# SWI/SNF related, matrix associated, actin dependent regulator of chromatin, subfamily a, member 5 (SMARCA5), Chlorocebus sabaeus

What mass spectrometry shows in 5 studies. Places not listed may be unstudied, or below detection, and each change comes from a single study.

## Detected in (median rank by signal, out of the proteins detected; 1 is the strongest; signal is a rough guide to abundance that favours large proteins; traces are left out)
Vero E6 cells  no. 310 of 5100 (2 studies, 140 to 490)
COS-7 cells  no. 590 of 7900 (1 study)
Vero E6 cells (Chlorocebus sabaeus with Severe acute respiratory syndrome coronavirus 2)  no. 640 of 4300 (4 studies, 89 to 1000)